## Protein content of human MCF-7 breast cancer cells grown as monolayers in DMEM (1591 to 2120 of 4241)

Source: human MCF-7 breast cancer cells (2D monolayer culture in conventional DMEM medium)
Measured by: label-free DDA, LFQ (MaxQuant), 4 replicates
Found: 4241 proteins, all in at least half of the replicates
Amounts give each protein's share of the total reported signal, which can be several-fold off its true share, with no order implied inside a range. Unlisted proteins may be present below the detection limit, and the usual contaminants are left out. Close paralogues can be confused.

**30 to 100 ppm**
L-aminoadipate-semialdehyde dehydrogenase-phosphopantetheinyl transferase (AASDHPPT)
4-aminobutyrate aminotransferase, mitochondrial (ABAT)
ATP-binding cassette sub-family D member 1 (ABCD1)
ATP-binding cassette sub-family D member 3 (ABCD3)
ATP-binding cassette sub-family F member 2 (ABCF2)
ATP-binding cassette sub-family F member 3 (ABCF3)
Palmitoyl-protein thioesterase ABHD10, mitochondrial (ABHD10)
Lysophosphatidylserine lipase ABHD12 (ABHD12)
Abl interactor 1 (ABI1)
Complex I assembly factor ACAD9, mitochondrial (ACAD9)
Medium-chain specific acyl-CoA dehydrogenase, mitochondrial (ACADM)
Short/branched chain specific acyl-CoA dehydrogenase, mitochondrial (ACADSB)
Acyl-CoA-binding domain-containing protein 5 (ACBD5)
Apoptotic chromatin condensation inducer in the nucleus (ACIN1)
Acyl-coenzyme A thioesterase 13 (ACOT13)
Cytosolic acyl coenzyme A thioester hydrolase (ACOT7)
Fatty acid CoA ligase Acsl3 (ACSL3)
Acetyl-coenzyme A synthetase 2-like, mitochondrial (ACSS1)
Acetyl-coenzyme A synthetase, cytoplasmic (ACSS2)
Acyl-CoA synthetase short-chain family member 3, mitochondrial (ACSS3)
Beta-centractin (ACTR1B)
Adipogenesis regulatory factor (ADIRF)
Adenylosuccinate lyase (ADSL)
Mitochondrial inner membrane m-AAA protease component AFG3L2 (AFG3L2)
Acylglycerol kinase, mitochondrial (AGK)
GTP:AMP phosphotransferase AK3, mitochondrial (AK3)
Aldehyde dehydrogenase X, mitochondrial (ALDH1B1)
Annexin A3 (ANXA3)
AP-1 complex subunit mu-1 (AP1M1)
AP-3 complex subunit beta-1 (AP3B1)
AP-3 complex subunit delta-1 (AP3D1)
AP-3 complex subunit mu-1 (AP3M1)
DCC-interacting protein 13-alpha (APPL1)
ADP-ribosylation factor GTPase-activating protein 2 (ARFGAP2)
Arfaptin-2 (ARFIP2)
Rho guanine nucleotide exchange factor 1 (ARHGEF1)
AT-rich interactive domain-containing protein 4A (ARID4A)
Actin-related protein 2/3 complex subunit 1A (ARPC1A)
Actin-related protein 2/3 complex subunit 5-like protein (ARPC5L)
ATPase family AAA domain-containing protein 3A (ATAD3A)
Plasma membrane calcium-transporting ATPase 1 (ATP2B1)
V-type proton ATPase subunit B, brain isoform (ATP6V1B2)
V-type proton ATPase subunit G 1 (ATP6V1G1)
Ataxin-2-like protein (ATXN2L)
Ataxin-7-like protein 3B (ATXN7L3B)
BRISC and BRCA1-A complex member 2 (BABAM2)
BAR/IMD domain-containing adapter protein 2 (BAIAP2)
Tyrosine-protein kinase BAZ1B (BAZ1B)
Breast cancer anti-estrogen resistance protein 1 (BCAR1)
Breast carcinoma-amplified sequence 1 (BCAS1)
BRCA2 and CDKN1A-interacting protein (BCCIP)
BH3-interacting domain death agonist (BID)
Bleomycin hydrolase (BLMH)
Biorientation of chromosomes in cell division protein 1-like 1 (BOD1L1)
BolA-like protein 1 (BOLA1)
BRO1 domain-containing protein BROX (BROX)
Basigin (BSG)
Protein BUD31 homolog (BUD31)
Leydig cell tumor 10 kDa protein homolog (C19orf53)
Adenylyl cyclase-associated protein 2 (CAP2)
Histone-arginine methyltransferase CARM1 (CARM1)
Caspase-6 (CASP6)
Caspase-7 (CASP7)
Coiled-coil domain-containing protein 124 (CCDC124)
CD2 antigen cytoplasmic tail-binding protein 2 (CD2BP2)
CD44 antigen (CD44)
Cyclin-dependent kinase 5 (CDK5)
CUGBP Elav-like family member 1 (CELF1)
Calcium homeostasis endoplasmic reticulum protein (CHERP)
Charged multivesicular body protein 5 (CHMP5)
Probable cytosolic iron-sulfur protein assembly protein CIAO1 (CIAO1)
Cyclin-dependent kinases regulatory subunit 1 (CKS1B)
Claudin-7 (CLDN7)
Chloride intracellular channel protein 4 (CLIC4)
CAP-Gly domain-containing linker protein 1 (CLIP1)
Calmin (CLMN)
Mitochondrial disaggregase (CLPB)
ATP-dependent Clp protease proteolytic subunit, mitochondrial (CLPP)
Putative lipid scramblase CLPTM1 (CLPTM1)
ATP-dependent clpX-like chaperone, mitochondrial (CLPX)
Cap-specific mRNA (nucleoside-2'-O-)-methyltransferase 1 (CMTR1)
CCR4-NOT transcription complex subunit 1 (CNOT1)
Protein canopy homolog 3 (CNPY3)
Bifunctional coenzyme A synthase (COASY)
Conserved oligomeric Golgi complex subunit 5 (COG5)
COP9 signalosome complex subunit 4 (COPS4)
COP9 signalosome complex subunit 5 (Cops5)
COP9 signalosome complex subunit 8 (COPS8)
Coronin-1C (CORO1C)
Coactosin-like protein (COTL1)
Copine-1 (CPNE1)
Cleavage and polyadenylation specificity factor subunit 7 (CPSF7)
Carnitine O-palmitoyltransferase 2, mitochondrial (CPT2)
Cleavage stimulation factor subunit 1 (CSTF1)
Cleavage stimulation factor subunit 2 (CSTF2)
Transcriptional repressor CTCF (CTCF)
Beta-catenin-like protein 1 (CTNNBL1)
Cullin-2 (CUL2)
Cullin-3 (CUL3)
Cullin-4B (CUL4B)
Cytochrome b-245 light chain (CYBA)
CYFIP-related Rac1 interactor B (CYRIB)
Small ribosomal subunit protein mS29 (DAP3)
DDB1- and CUL4-associated factor 7 (DCAF7)
Deoxycytidine kinase (DCK)
DCN1-like protein 1 (DCUN1D1)
ATP-dependent RNA helicase DDX19A (DDX19A/DDX19B)
Probable ATP-dependent RNA helicase DDX27 (DDX27)
DNA fragmentation factor subunit alpha (DFFA)
Disks large homolog 1 (DLG1)
Dynein axonemal assembly factor 5 (DNAAF5)
DnaJ homolog subfamily C member 2 (DNAJC2)
DnaJ homolog subfamily C member 5 (DNAJC5)
Dedicator of cytokinesis protein 7 (DOCK7)
Dual specificity protein phosphatase 3 (DUSP3)
Probable rRNA-processing protein EBP2 (EBNA1BP2)
Proteasome adapter and scaffold protein ECM29 (ECPAS)
Eukaryotic translation elongation factor 1 epsilon-1 (EEF1E1)
Selenocysteine-specific elongation factor (EEFSEC)
EEIG family member 2 (EEIG2)
Interferon-induced, double-stranded RNA-activated protein kinase (EIF2AK2)
Translation initiation factor eIF2B subunit beta (EIF2B2)
Eukaryotic initiation factor 4A-II (EIF4A2)
Eukaryotic translation initiation factor 4 gamma 2 (EIF4G2)
Endosome/lysosome-associated apoptosis and autophagy regulator 1 (ELAPOR1)
Very long chain fatty acid elongase 5 (ELOVL5)
ER membrane protein complex subunit 1 (EMC1)
ER membrane protein complex subunit 2 (EMC2)
Endoplasmic reticulum membrane protein complex subunit 7 (EMC7)
Echinoderm microtubule-associated protein-like 2 (EML2)
Gamma-enolase (ENO2)
Epoxide hydrolase 1 (EPHX1)
Ergosterol biosynthetic protein 28 homolog (ERG28)
Endoplasmic reticulum-Golgi intermediate compartment protein 2 (ERGIC2)
ERO1-like protein alpha (ERO1A)
Epithelial splicing regulatory protein 1 (ESRP1)
Exosome complex component MTR3 (EXOSC6)
Exosome complex component RRP42 (EXOSC7)
Junctional adhesion molecule A (F11R)
Protein FAM107B (FAM107B)
Protein FAM136A (FAM136A)
Protein FAM162A (FAM162A)
Protein FAM177A1 (FAM177A1)
Protein FAM98A (FAM98A)
Fatty acyl-CoA reductase 1 (FAR1)
Phenylalanine--tRNA ligase alpha subunit (FARSA)
Squalene synthase (FDFT1)
NADPH:adrenodoxin oxidoreductase, mitochondrial (FDXR)
Peptidyl-prolyl cis-trans isomerase FKBP5 (FKBP5)
Peptidyl-prolyl cis-trans isomerase FKBP8 (FKBP8)
Protein flightless-1 homolog (FLII)
FLYWCH family member 2 (FLYWCH2)
Ketosamine-3-kinase (FN3KRP)
Hepatocyte nuclear factor 3-alpha (FOXA1)
Ferritin heavy chain (FTH1)
Ferritin light chain (FTL)
FUN14 domain-containing protein 2 (FUNDC2)
RNA-binding protein FXR2 (FXR2)
Gamma-aminobutyric acid receptor-associated protein-like 2 (Gabarapl2)
Galactokinase (GALK1)
Transcriptional repressor p66-beta (GATAD2B)
1,4-alpha-glucan-branching enzyme (GBE1)
Grancalcin (GCA)
Glutaryl-CoA dehydrogenase, mitochondrial (GCDH)
Glutamate--cysteine ligase catalytic subunit (GCLC)
Gem-associated protein 5 (GEMIN5)
Golgi to ER traffic protein 4 homolog (GET4)
Elongation factor G, mitochondrial (GFM1)
GDP-L-fucose synthase (GFUS)
Gamma-glutamyl hydrolase (GGH)
GDP-mannose 4,6 dehydratase (GMDS)
Guanine nucleotide-binding protein subunit alpha-11 (GNA11)
Guanine nucleotide-binding protein subunit alpha-13 (GNA13)
Guanine nucleotide-binding protein G(I)/G(S)/G(O) subunit gamma-12 (GNG12)
Golgin subfamily B member 1 (GOLGB1)
Golgi phosphoprotein 3 (GOLPH3)
Phospholipid hydroperoxide glutathione peroxidase GPX4 (GPX4)
Grainyhead-like protein 2 homolog (GRHL2)
Glutamate-rich WD repeat-containing protein 1 (GRWD1)
Haloacid dehalogenase-like hydrolase domain-containing protein 2 (HDHD2)
Haloacid dehalogenase-like hydrolase domain-containing protein 3 (HDHD3)
Beta-hexosaminidase subunit alpha (HEXA)
Beta-hexosaminidase subunit beta (HEXB)
Protein HEXIM1 (HEXIM1)
Hepatocyte growth factor-regulated tyrosine kinase substrate (HGS)
HIG1 domain family member 2A, mitochondrial (HIGD2A)
Protein Hikeshi (HIKESHI)
Huntingtin-interacting protein 1-related protein (HIP1R)
Hydroxymethylglutaryl-CoA synthase, cytoplasmic (HMGCS1)
Heterogeneous nuclear ribonucleoprotein L-like (HNRNPLL)
Inactive hydroxysteroid dehydrogenase-like protein 1 (HSDL1)
Hydroxysteroid dehydrogenase-like protein 2 (HSDL2)
Hsp70-binding protein 1 (HSPBP1)
17S U2 SnRNP complex component HTATSF1 (HTATSF1)
Huntingtin-interacting protein K (HYPK)
Isoamyl acetate-hydrolyzing esterase 1 homolog (IAH1)
Isocitrate dehydrogenase [NAD] subunit beta, mitochondrial (IDH3B)
Intraflagellar transport protein 25 homolog (IFT25)
Immunoglobulin superfamily member 3 (IGSF3)
Inosine-5'-monophosphate dehydrogenase 1 (IMPDH1)
Integrator complex subunit 3 (INTS3)
Pre-mRNA-splicing factor ISY1 homolog (ISY1)
Inosine triphosphate pyrophosphatase (ITPA)
ER lumen protein-retaining receptor 1 (Kdelr1)
Lysine-specific histone demethylase 1A (KDM1A)
Lysine-specific demethylase 5B (KDM5B)
Kinesin light chain 1 (KLC1)
Importin subunit alpha-1 (KPNA2)
LINE-1 retrotransposable element ORF1 protein (L1RE1)
L-2-hydroxyglutarate dehydrogenase, mitochondrial (L2HGDH)
Endoribonuclease LACTB2 (LACTB2)
Ragulator complex protein LAMTOR2 (LAMTOR2)
Glutathione S-transferase LANCL1 (LANCL1)
La-related protein 7 (LARP7)
LEM domain-containing protein 2 (LEMD2)
RNA polymerase-associated protein LEO1 (LEO1)
Galectin-3 (LGALS3)
Legumain (LGMN)
DNA ligase 1 (LIG1)
Protein lin-7 homolog C (LIN7C)
Phosphatidate phosphatase LPIN3 (LPIN3)
Lipoma-preferred partner (LPP)
Protein LRATD2 (LRATD2)
Alpha-2-macroglobulin receptor-associated protein (LRPAP1)
Leucine-rich repeat-containing protein 1 (LRRC1)
E3 ubiquitin-protein ligase LRSAM1 (LRSAM1)
Protein LSM12 (LSM12)
U6 snRNA-associated Sm-like protein LSm7 (LSM7)
LysM and putative peptidoglycan-binding domain-containing protein 2 (LYSMD2)
Core histone macro-H2A.2 (MACROH2A2)
Mesencephalic astrocyte-derived neurotrophic factor (MANF)
Mitogen-activated protein kinase 13 (MAPK13)
Mitogen-activated protein kinase 14 (MAPK14)
Microtubule-associated protein tau (MAPT)
Methionine adenosyltransferase 2 subunit beta (MAT2B)
Membrane-bound acylglycerophosphatidylinositol O-acyltransferase MBOAT7 (MBOAT7)
Methylcrotonoyl-CoA carboxylase subunit alpha, mitochondrial (MCCC1)
Mediator of RNA polymerase II transcription subunit 1 (MED1)
Protein MEMO1 (MEMO1)
MICOS complex subunit MIC13 (MICOS13)
Proliferation marker protein Ki-67 (MKI67)
Myeloid leukemia factor 2 (MLF2)
Mixed lineage kinase domain-like protein (MLKL)
Corrinoid adenosyltransferase MMAB (MMAB)
ER membrane protein complex subunit 5 (MMGT1)
Methylmalonyl-CoA mutase, mitochondrial (MMUT)
Mannosyl-oligosaccharide glucosidase (MOGS)
Helicase MOV-10 (MOV10)
MAGUK p55 subfamily member 7 (MPP7)
3-mercaptopyruvate sulfurtransferase (MPST)
Large ribosomal subunit protein uL1m (MRPL1)
Large ribosomal subunit protein uL13m (MRPL13)
Large ribosomal subunit protein uL15m (MRPL15)
Large ribosomal subunit protein uL3m (MRPL3)
Large ribosomal subunit protein uL4m (MRPL4)
Large ribosomal subunit protein mL41 (MRPL41)
Small ribosomal subunit protein uS10m (MRPS10)
Small ribosomal subunit protein bS16m (MRPS16)
Small ribosomal subunit protein uS17m (MRPS17)
Small ribosomal subunit protein mS22 (MRPS22)
Small ribosomal subunit protein mS23 (MRPS23)
Small ribosomal subunit protein uS3m (MRPS24)
Small ribosomal subunit protein mS26 (MRPS26)
Small ribosomal subunit protein mS31 (MRPS31)
Small ribosomal subunit protein mS34 (MRPS34)
Small ribosomal subunit protein uS5m (MRPS5)
Small ribosomal subunit protein uS7m (MRPS7)
DNA mismatch repair protein Msh6 (MSH6)
Mitochondrial carrier homolog 1 (MTCH1)
Exosome RNA helicase MTR4 (MTREX)
Metaxin-1 (MTX1)
Metaxin-2 (MTX2)
Unconventional myosin-Id (MYO1D)
Unconventional myosin-VI (MYO6)
N-alpha-acetyltransferase 15, NatA auxiliary subunit (NAA15)
RNA cytidine acetyltransferase (NAT10)
Nuclear cap-binding protein subunit 2 (NCBP2)
Nuclear receptor corepressor 2 (NCOR2)
NADH dehydrogenase [ubiquinone] 1 alpha subcomplex subunit 11 (NDUFA11)
NADH dehydrogenase [ubiquinone] 1 alpha subcomplex subunit 12 (NDUFA12)
NADH dehydrogenase [ubiquinone] 1 alpha subcomplex subunit 2 (NDUFA2)
NADH dehydrogenase [ubiquinone] 1 alpha subcomplex subunit 6 (NDUFA6)
NADH dehydrogenase [ubiquinone] 1 beta subcomplex subunit 3 (NDUFB3)
NADH dehydrogenase [ubiquinone] 1 beta subcomplex subunit 5, mitochondrial (NDUFB5)
NADH dehydrogenase [ubiquinone] 1 beta subcomplex subunit 7 (NDUFB7)
NADH dehydrogenase [ubiquinone] 1 subunit C2 (NDUFC2/NDUFC2-KCTD14)
NADH dehydrogenase [ubiquinone] iron-sulfur protein 6, mitochondrial (NDUFS6)
NADH dehydrogenase [ubiquinone] iron-sulfur protein 7, mitochondrial (NDUFS7)
NADH dehydrogenase [ubiquinone] iron-sulfur protein 8, mitochondrial (NDUFS8)
Nectin-2 (NECTIN2)
E3 ubiquitin-protein ligase NEDD4-like (NEDD4L)
Negative elongation factor B (NELFB)
Ribosome quality control complex subunit NEMF (NEMF)
60S ribosome subunit biogenesis protein NIP7 homolog (NIP7)
NAD(P) transhydrogenase, mitochondrial (NNT)
Nucleolar complex protein 2 homolog (NOC2L)
Nucleolar protein 3 (NOL3)
BOS complex subunit NOMO2 (NOMO2/NOMO3)
Nucleolar protein 16 (NOP16)
Nitric oxide synthase-interacting protein (NOSIP)
NPC intracellular cholesterol transporter 2 (NPC2)
Nuclear protein localization protein 4 homolog (NPLOC4)
Nephronectin (NPNT)
Neuroplastin (NPTN)
Nuclear receptor 2C2-associated protein (NR2C2AP)
Cytosolic Fe-S cluster assembly factor NUBP1 (NUBP1)
Nucleobindin-2 (NUCB2)
NudC domain-containing protein 2 (NUDCD2)
Bis(5'-nucleosyl)-tetraphosphatase [asymmetrical] (NUDT2)
ADP-ribose pyrophosphatase, mitochondrial (NUDT9)
Nuclear pore complex protein Nup153 (NUP153)
Nuclear pore complex protein Nup155 (NUP155)
Nuclear pore membrane glycoprotein 210 (NUP210)
Nucleoporin p54 (NUP54)
Nuclear RNA export factor 1 (NXF1)
ADP-ribose glycohydrolase OARD1 (OARD1)
Oxysterol-binding protein-related protein 8 (OSBPL8)
Esterase OVCA2 (OVCA2)
Polyadenylate-binding protein 4 (PABPC4)
Protein kinase C and casein kinase substrate in neurons protein 3 (PACSIN3)
Platelet-activating factor acetylhydrolase IB subunit beta (PAFAH1B1)
Polyadenylate-binding protein-interacting protein 1 (PAIP1)
Serine/threonine-protein kinase PAK 4 (PAK4)
PRKC apoptosis WT1 regulator protein (PAWR)
Pyruvate carboxylase, mitochondrial (PC)
Phosphoenolpyruvate carboxykinase [GTP], mitochondrial (PCK2)
PEST proteolytic signal-containing nuclear protein (PCNP)
Protein RRP5 homolog (PDCD11)
Peptide deformylase, mitochondrial (PDF)
PDZ and LIM domain protein 1 (PDLIM1)
Sister chromatid cohesion protein PDS5 homolog A (PDS5A)
Proline-, glutamic acid- and leucine-rich protein 1 (PELP1)
Xaa-Pro dipeptidase (PEPD)
Pescadillo homolog (PES1)
Phosphoribosylformylglycinamidine synthase (PFAS)
Phosphoglucomutase-1 (PGM1)
Membrane-associated progesterone receptor component 2 (PGRMC2)
Phosphorylated adapter RNA export protein (PHAX)
Phosphatidylinositol-binding clathrin assembly protein (PICALM)
Peptidyl-prolyl cis-trans isomerase NIMA-interacting 4 (PIN4)
PITH domain-containing protein 1 (PITHD1)
Pleckstrin homology domain-containing family F member 2 (PLEKHF2)
Plasminogen receptor (KT) (PLGRKT)
Pleiotropic regulator 1 (PLRG1)
Plastin-1 (PLS1)
Phosphomannomutase 2 (PMM2)
Mitochondrial-processing peptidase subunit alpha (PMPCA)
Pinin (PNN)
Polymerase delta-interacting protein 2 (POLDIP2)
DNA polymerase epsilon subunit 3 (POLE3)
DNA-directed RNA polymerases I and III subunit RPAC1 (POLR1C)
DNA-directed RNA polymerase II subunit RPB2 (POLR2B)
Peptidyl-prolyl cis-trans isomerase C (PPIC)
Peptidyl-prolyl cis-trans isomerase H (PPIH)
Peptidyl-prolyl cis-trans isomerase-like 3 (PPIL3)
E3 ubiquitin-protein ligase PPP1R11 (PPP1R11)
Protein phosphatase 1 regulatory subunit 12A (PPP1R12A)
Serine/threonine-protein phosphatase 2A 56 kDa regulatory subunit delta isoform (PPP2R5D)
Serine/threonine-protein phosphatase 2A 56 kDa regulatory subunit epsilon isoform (PPP2R5E)
Protein phosphatase 3 catalytic subunit alpha (PPP3CA)
Calcineurin subunit B type 1 (PPP3R1)
Serine/threonine-protein phosphatase 4 catalytic subunit (PPP4C)
Prolyl endopeptidase (PREP)
5'-AMP-activated protein kinase catalytic subunit alpha-1 (PRKAA1)
5'-AMP-activated protein kinase subunit gamma-1 (PRKAG1)
cAMP-dependent protein kinase type II-alpha regulatory subunit (PRKAR2A)
Interferon-inducible double-stranded RNA-dependent protein kinase activator A (PRKRA)
Protein arginine N-methyltransferase 6 (PRMT6)
U4/U6 small nuclear ribonucleoprotein Prp3 (PRPF3)
U4/U6 small nuclear ribonucleoprotein Prp31 (PRPF31)
Pre-mRNA-splicing factor 38A (PRPF38A)
U4/U6 small nuclear ribonucleoprotein Prp4 (PRPF4)
Pre-mRNA-processing factor 40 homolog A (PRPF40A)
Proteasome inhibitor PI31 subunit (PSMF1)
Proteasome assembly chaperone 1 (PSMG1)
Proteasome assembly chaperone 3 (PSMG3)
Small ribosomal subunit protein mS39 (PTCD3)
Pumilio homolog 3 (PUM3)
Periodic tryptophan protein 1 homolog (PWP1)
Pyrroline-5-carboxylate reductase 3 (PYCR3)
Queuosine 5'-phosphate N-glycosylase/hydrolase (QNG1)
Ras-related protein Rab-5B (RAB5B)
Double-strand-break repair protein rad21 homolog (RAD21)
DNA repair protein RAD50 (RAD50)
mRNA export factor RAE1 (RAE1)
Ral GTPase-activating protein subunit beta (RALGAPB)
Ran GTPase-activating protein 1 (RANGAP1)
Ribonucleoprotein PTB-binding 1 (RAVER1)
Retinoblastoma-binding protein 5 (RBBP5)
RNA-binding protein 12 (RBM12)
RNA-binding protein 47 (RBM47)
Retinol dehydrogenase 11 (RDH11)
Transcription factor p65 (RELA)
GTP-binding protein Rheb (RHEB)
Rho-related GTP-binding protein RhoB (RHOB)
E3 ubiquitin-protein ligase RING1 (RING1)
Ribonuclease H2 subunit A (RNASEH2A)
mRNA cap guanine-N(7) methyltransferase (RNMT)
RNA polymerase II-associated protein 3 (RPAP3)
Ribulose-phosphate 3-epimerase (RPE)
Ribose-5-phosphate isomerase (RPIA)
Ribosomal protein uL30-like (RPL7L1)
Regulation of nuclear pre-mRNA domain-containing protein 1B (RPRD1B)
Regulation of nuclear pre-mRNA domain-containing protein 2 (RPRD2)
Ribosomal protein S6 kinase alpha-3 (RPS6KA3)
RRP12-like protein (RRP12)
Ribosome biogenesis regulatory protein homolog (RRS1)
Ras suppressor protein 1 (RSU1)
RUN and FYVE domain-containing protein 1 (RUFY1)
Histone deacetylase complex subunit SAP130 (SAP130)
U4/U6.U5 tri-snRNP-associated protein 1 (SART1)
Sec1 family domain-containing protein 1 (SCFD1)
Protein scribble homolog (SCRIB)
Syndecan-1 (SDC1)
45 kDa calcium-binding protein (SDF4)
Succinate dehydrogenase cytochrome b560 subunit, mitochondrial (SDHC)
Protein transport protein Sec16A (SEC16A)
Protein transport protein Sec23A (SEC23A)
Protein transport protein Sec24B (SEC24B)
Nucleoporin SEH1 (SEH1L)
Protein sel-1 homolog 1 (SEL1L)
Semaphorin-3C (SEMA3C)
Semaphorin-4C (SEMA4C)
Selenide, water dikinase 1 (SEPHS1)
Septin-8 (SEPTIN8)
Sideroflexin-3 (SFXN3)
Sphingosine-1-phosphate lyase 1 (SGPL1)
Small G protein signaling modulator 3 (SGSM3)
Endophilin-B2 (SH3GLB2)
Sedoheptulokinase (SHPK)
Shootin-1 (SHTN1)
Paired amphipathic helix protein Sin3a (SIN3A)
Superkiller complex protein 2 (SKIC2)
Adenosine 3'-phospho 5'-phosphosulfate transporter 1 (SLC35B2)
Sodium-coupled neutral amino acid symporter 1 (Slc38a1)
Sodium-coupled neutral amino acid symporter 2 (SLC38A2)
Choline transporter-like protein 1 (SLC44A1)
Stromal membrane-associated protein 1 (SMAP1)
SWI/SNF-related matrix-associated actin-dependent regulator of chromatin subfamily A member 4 (Smarca4)
SWI/SNF-related matrix-associated actin-dependent regulator of chromatin subfamily D member 2 (SMARCD2)
SNW domain-containing protein 1 (SNW1)
Sorting nexin-12 (SNX12)
Sorting nexin-6 (SNX6)
Superoxide dismutase [Mn], mitochondrial (SOD2)
Kunitz-type protease inhibitor 2 (SPINT2)
Serine palmitoyltransferase 1 (SPTLC1)
Sequestosome-1 (SQSTM1)
Proto-oncogene tyrosine-protein kinase Src (SRC)
Serine/arginine repetitive matrix protein 1 (SRRM1)
Serine/arginine repetitive matrix protein 2 (SRRM2)
Serine/arginine-rich splicing factor 5 (Srsf5)
Protein phosphatase Slingshot homolog 3 (SSH3)
Signal transducer and activator of transcription 1-alpha/beta (STAT1)
Serine/threonine-protein kinase 26 (STK26)
Syntaxin-6 (STX6)
Syntaxin-binding protein 3 (STXBP3)
Sulfotransferase 1A1 (SULT1A1/SULT1A2)
SUN domain-containing protein 2 (SUN2)
Synapse-associated protein 1 (SYAP1)
Symplekin (SYMPK)
Synaptojanin-2-binding protein (SYNJ2BP)
Tapasin (TAPBP)
Transducin beta-like protein 2 (TBL2)
FAST kinase domain-containing protein 4 (TBRG4)
Transcription elongation factor A protein 1 (TCEA1)
Transcription elongation factor A protein-like 3 (TCEAL3/TCEAL6/TCEAL5)
THO complex subunit 1 (THOC1)
THO complex subunit 2 (THOC2)
THO complex subunit 5 (THOC5)
Thimet oligopeptidase (THOP1)
Mitochondrial import inner membrane translocase subunit TIM50 (TIMM50)
Metalloproteinase inhibitor 3 (TIMP3)
Thymidine kinase, cytosolic (TK1)
Transmembrane 9 superfamily member 4 (TM9SF4)
Transmembrane emp24 domain-containing protein 1 (TMED1)
Transmembrane emp24 domain-containing protein 3 (TMED3)
Transmembrane protein 126A (TMEM126A)
Transmembrane protein 70, mitochondrial (TMEM70)
Transmembrane protein 87B (TMEM87B)
Thiol S-methyltransferase TMT1A (TMT1A)
Transportin-3 (TNPO3)
Mitochondrial import receptor subunit TOM34 (TOMM34)
Mitochondrial import receptor subunit TOM7 homolog (TOMM7)
Tumor protein D53 (TPD52L1)
Transformer-2 protein homolog alpha (TRA2A)
Tripartite motif-containing protein 16 (TRIM16)
tRNA methyltransferase 10 homolog C (TRMT10C)
TSC22 domain family protein 4 (TSC22D4)
Translin-associated protein X (TSNAX)
Testis-specific Y-encoded-like protein 5 (TSPYL5)
Tubulin gamma-1 chain (TUBG1/TUBG2)
Thioredoxin domain-containing protein 12 (TXNDC12)
Ubiquitin-conjugating enzyme E2 E1 (UBE2E1)
Ubiquitin-conjugating enzyme E2 Q1 (UBE2Q1)
Ubiquitin-conjugating enzyme E2 variant 2 (UBE2V2)
Ubiquitin-conjugating enzyme E2 Z (UBE2Z)
Ubiquitin conjugation factor E4 B (UBE4B)
Ubiquitin-like domain-containing CTD phosphatase 1 (UBLCP1)
Putative E3 ubiquitin-protein ligase UBR7 (UBR7)
UBX domain-containing protein 1 (UBXN1)
Ubiquitin carboxyl-terminal hydrolase isozyme L3 (UCHL3)
Ubiquitin carboxyl-terminal hydrolase isozyme L5 (UCHL5)
UDP-glucose 6-dehydrogenase (UGDH)
Protein unc-13 homolog D (UNC13D)
Uracil-DNA glycosylase (UNG)
Uroporphyrinogen decarboxylase (UROD)
General vesicular transport factor p115 (USO1)
Ubiquitin carboxyl-terminal hydrolase 10 (USP10)
Ubiquitin carboxyl-terminal hydrolase 15 (USP15)
Ubiquitin carboxyl-terminal hydrolase 34 (USP34)
Ubiquitin carboxyl-terminal hydrolase 8 (USP8)
Vesicle-associated membrane protein 3 (VAMP3)
Vacuolar protein sorting-associated protein 28 homolog (VPS28)
Vacuolar protein sorting-associated protein 4A (VPS4A)
Serine/threonine-protein kinase VRK1 (VRK1)
Vacuolar protein sorting-associated protein VTA1 homolog (VTA1)
WASH complex subunit 5 (WASHC5)
WW domain-binding protein 11 (WBP11)
WD repeat-containing protein 18 (WDR18)
WD repeat-containing protein 5 (WDR5)
ATPase WRNIP1 (WRNIP1)
Exportin-7 (XPO7)
Tyrosine--tRNA ligase, cytoplasmic (YARS1)
Y-box-binding protein 3 (YBX3)
Tyrosine-protein kinase Yes (YES1)
Zinc finger and BTB domain-containing protein 10 (ZBTB10)
Zinc finger CCCH domain-containing protein 18 (ZC3H18)
Zinc finger CCCH-type antiviral protein 1 (ZC3HAV1)
Cytoplasmic 60S subunit biogenesis factor ZNF622 (ZNF622)
Zinc finger Ran-binding domain-containing protein 2 (Zranb2)